**TSG101 (Tumor susceptibility 101), Canis lupus**

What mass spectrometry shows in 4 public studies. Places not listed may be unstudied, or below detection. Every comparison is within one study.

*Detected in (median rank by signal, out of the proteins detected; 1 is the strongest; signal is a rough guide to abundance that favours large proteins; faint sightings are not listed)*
- endothelial colony-forming cells  rank 2600 of 7200 (1 study)

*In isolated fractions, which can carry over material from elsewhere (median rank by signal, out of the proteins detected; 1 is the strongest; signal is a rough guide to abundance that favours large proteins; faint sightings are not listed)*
- dog uterine stromal cells, extracellular vesicles  rank 120 of 2200 (1 study)
- MDCK cells, extracellular vesicles  rank 220 of 780 (1 study)

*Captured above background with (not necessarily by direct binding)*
- Pals1-APEX2-EGFP with H2O2 (0 min) vs no-peroxide control — streptavidin pull-downs of APEX2 proximity-labelled proteins from MDCK-II cells — quantified only in Pals1 0 min (n=3)